## Os06g0186400 – Carboxypeptidase in Oryza sativa

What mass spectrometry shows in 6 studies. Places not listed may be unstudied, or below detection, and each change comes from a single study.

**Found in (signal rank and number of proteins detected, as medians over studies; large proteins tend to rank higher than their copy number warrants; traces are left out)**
seedling	rank 1300 of 4200 (1 study)
leaf	rank 2000 of 7700 (4 studies, 1300 to 2300)
shoot (Oryza sativa with Rhizoctonia solani)	rank 1700 of 4300 (1 study)
shoot	rank 1800 of 4300 (1 study)

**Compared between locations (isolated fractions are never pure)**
seed vs leaf [Oryza sativa]: 7.1-fold lower (n=3)